Putative transmembrane sensor (BT_1727), Bacteroides thetaiotaomicron

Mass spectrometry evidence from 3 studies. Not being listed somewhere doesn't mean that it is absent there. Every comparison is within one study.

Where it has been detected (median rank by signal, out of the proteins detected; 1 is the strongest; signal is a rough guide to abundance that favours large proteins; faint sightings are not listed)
cultured cells (Bacteroides thetaiotaomicron with Agathobacter rectalis)  #1100 of 2000 (1 study)
cultured cells  #1100 of 2000 (1 study)

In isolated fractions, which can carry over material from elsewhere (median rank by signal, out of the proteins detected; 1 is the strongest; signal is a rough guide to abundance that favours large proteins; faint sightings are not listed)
cultured cells, membranes  #530 of 3200 (1 study)

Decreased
rokA (glucokinase) deletion vs wild type — whole cells of Bacteroides thetaiotaomicron VPI-5482 — 2-fold (n=5)